yaiA, Uncharacterized protein YaiA, Escherichia coli [P0AAN5]

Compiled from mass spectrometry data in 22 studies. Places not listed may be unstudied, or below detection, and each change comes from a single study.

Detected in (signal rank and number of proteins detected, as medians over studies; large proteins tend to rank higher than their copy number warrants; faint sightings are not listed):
  cultured cells (Escherichia coli with Escherichia phage hildybeyeler) | #650 of 2400 (1 study)
  biofilm | #720 of 2100 (2 studies, 690 to 760)
  cultured cells | #950 of 2000 (18 studies, middle half 720 to 1200)

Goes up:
  editing-deficient IleRS vs wild-type IleRS, both with clpB deletion and norvaline added — Escherichia coli K-12 cells — 2× (n=4)
  valine added vs no addition, editing-deficient IleRS with clpB deletion — Escherichia coli K-12 cells — 2.2× (n=4)
  norvaline added vs no addition, editing-deficient IleRS with clpB deletion — Escherichia coli K-12 cells — 2.4× (n=4)
  valine added vs no addition, editing-deficient IleRS — Escherichia coli K-12 cells — 1.8× (n=4)
  norvaline added vs no addition, editing-deficient IleRS — Escherichia coli K-12 cells — 1.8× (n=4)
  nanopillar surface NW-850-5 vs smooth titanium control surface — Escherichia coli K12 cells recovered from titanium discs after 24 h — 1.4× (n=3)
  exponential phase vs lag phase — Escherichia coli K-12 DH5α cells grown in M9LB medium — 1.4× (n=3)

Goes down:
  90 min outgrowth vs stationary phase (0 min) — Escherichia coli K-12 cells growing in LB — 8.4× (n=2)
  hfq deletion vs wild type — Escherichia coli K-12 MG1655 cells grown in Gutnick minimal medium and nitrogen-starved for 24 h — 2.2× (n=3)
  evolved K4Me2 vs K4e parental strain, during mevalonate production — engineered formatotrophic Escherichia coli K4 strains carrying the mevalonate pathway plasmid — quantified only in K4e parent (n=4)
  glucose plus casamino acids vs glucose only, wild type — Escherichia coli BW25113 cells grown in M9 minimal medium — 1.9× (n=3)
  glucose plus casamino acids vs glucose only, strain LY177 — Escherichia coli cells grown in M9 minimal medium — 3.2× (n=3)